CHLRE_13g581650v5 – Uncharacterized protein in Chlamydomonas reinhardtii

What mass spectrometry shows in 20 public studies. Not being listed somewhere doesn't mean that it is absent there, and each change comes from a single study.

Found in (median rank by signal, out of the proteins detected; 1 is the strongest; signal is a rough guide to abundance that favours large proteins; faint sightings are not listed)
  cultured cells  rank 140 of 2600 (17 studies, middle half 59 to 350)

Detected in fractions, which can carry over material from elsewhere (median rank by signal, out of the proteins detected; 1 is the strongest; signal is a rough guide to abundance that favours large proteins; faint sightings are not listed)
  cultured cells, thylakoids  rank 150 of 2200 (1 study)
  cultured cells, thylakoid membranes  rank 330 of 1300 (1 study)

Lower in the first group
  very low CO2 (24 h) vs high CO2, in wild type — Chlamydomonas reinhardtii CC-4349 cells grown photoautotrophically — 1.9-fold (n=6)

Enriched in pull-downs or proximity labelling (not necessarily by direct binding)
  uL5c-HA pull-down vs untagged control, both at 25 °C — anti-HA pull-downs of plastid ribosomes (uL5c-HA) from Chlamydomonas reinhardtii CC-1690 cells vs anti-HA pull-downs from Chlamydomonas reinhardtii CC-1690 cells without HA-tagged protein — 23-fold (n=3)
  uL5c-HA pull-down vs untagged control, both after 15 min at 40 °C — anti-HA pull-downs of plastid ribosomes (uL5c-HA) from Chlamydomonas reinhardtii CC-1690 cells vs anti-HA pull-downs from Chlamydomonas reinhardtii CC-1690 cells without HA-tagged protein — 12-fold (n=3)